Integrin beta (ITGB2), Gallus gallus

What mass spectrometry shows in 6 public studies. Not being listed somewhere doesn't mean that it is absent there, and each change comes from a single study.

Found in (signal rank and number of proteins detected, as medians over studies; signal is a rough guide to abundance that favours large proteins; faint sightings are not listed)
bursa of Fabricius (Gallus gallus with Reticuloendotheliosis virus) [rank 150 of 5600 (1 study)]
chondrogenic micromass culture [rank 1800 of 5900 (1 study)]
DT40 cells [rank 2600 of 5100 (2 studies, 2400 to 2800)]
liver [rank 3200 of 5300 (1 study)]

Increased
chondrogenic micromass cultures from chicken embryonic limb bud chondroprogenitor cells; day 15 vs day 1 of chondrogenic culture: 2.9x (n=3)
chondrogenic micromass cultures from chicken embryonic limb bud chondroprogenitor cells; day 6 vs day 1 of chondrogenic culture: 2.3x (n=3)

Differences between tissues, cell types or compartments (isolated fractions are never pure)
Gallus gallus embryo cells; migrasomes (collagen) vs cell body: 2.6x higher (n=3)